**Phosphatidylethanolamine and ceramide species in cerebrum of control female mice**

Female mice carrying a floxed cerebroside sulfotransferase gene without the Plp1-CreERT driver were used as controls for adult-onset sulfatide deficiency. Their cerebrum was analysed by negative-mode shotgun lipidomics. This mode measures diacyl, ether and plasmalogen phosphatidylethanolamines (PE) and ceramides.

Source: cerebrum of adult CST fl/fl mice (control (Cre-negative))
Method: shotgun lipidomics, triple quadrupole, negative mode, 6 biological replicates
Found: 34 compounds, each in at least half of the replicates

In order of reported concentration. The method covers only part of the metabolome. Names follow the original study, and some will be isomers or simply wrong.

PE 18:0/22:6 or PE 18:1/22:5
PE 18:0/20:4 or PE 16:0/22:4
PE P-18:1/18:1 or PE P-18:0/18:2 or PE P-16:0/20:2
PE P-18:0/22:6 or PE P-18:1/22:5 or PE 18:0/20:0
PE P-18:0/20:4 or PE P-16:0/22:4 or PE P-18:1/20:3
PE P-18:0/18:1 or PE P-16:0/20:1
PE P-16:0/22:6 or PE 18:0/18:0 or PE P-18:2/20:4
PE P-18:1/20:4 or PE P-16:0/22:5
PE 18:0/18:1 or PE 16:0/20:1
PE 16:0/22:6
PE P-20:1/18:1 or PE P-18:1/20:1
PE P-18:1/16:0 or PE P-16:0/18:1
PE P-18:0/22:5 or PE P-18:1/22:4
Cer 18:1;O2/18:0
PE 18:0/18:2 or PE 18:1/18:1 or PE 16:0/20:2
PE P-18:1/22:6 or PE 18:0/20:1
PE P-18:0/22:4 or PE P-20:0/20:4 or PE P-18:1/22:3
PE 18:1/20:4 or PE 16:0/22:5
PE 16:0/18:1
PE 20:0/20:4 or PE 18:0/22:4
PE P-18:1/20:0
PE P-16:0/20:4
PE 16:0/20:4 or PE 18:2/18:2
PE 18:1/22:6
PE P-18:0/20:3
PE 18:0/22:5 or PE 18:1/22:4
PE P-18:0/16:0 or PE P-16:0/18:0
Cer 18:1;O2/24:1
PE 18:0/20:3 or PE 18:1/20:2 or PE 16:0/22:3
PE P-16:0/20:3 or PE P-18:1/18:2
PE 22:6_22:6
PE O-18:0/18:1
PE 16:0/18:2 or PE 16:1/18:1
PE P-14:0/22:6

Diacyl PE carrying docosahexaenoic (22:6) or arachidonic (20:4) chains leads the list. Plasmalogen PE species follow closely behind.